**Macaca fascicularis Basic leucine zipper and W2 domains 1 (BZW1)**

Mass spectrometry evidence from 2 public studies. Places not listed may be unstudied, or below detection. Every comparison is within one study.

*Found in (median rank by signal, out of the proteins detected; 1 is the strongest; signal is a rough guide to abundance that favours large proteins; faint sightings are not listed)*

liver	rank 1900 of 4300 (1 study)
spinal cord	rank 2200 of 5200 (1 study)
cerebral cortex	rank 2500 of 5300 (1 study)